Title: rps7-A Small ribosomal subunit protein uS7cz/uS7cy, Oryza sativa

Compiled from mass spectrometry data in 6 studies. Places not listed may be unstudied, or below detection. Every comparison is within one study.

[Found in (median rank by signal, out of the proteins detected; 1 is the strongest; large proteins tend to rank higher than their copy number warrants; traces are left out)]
- leaf: no. 440 of 3800 (4 studies, 240 to 1500)
- seedling: no. 640 of 4200 (1 study)
- shoot: no. 2900 of 4300 (1 study)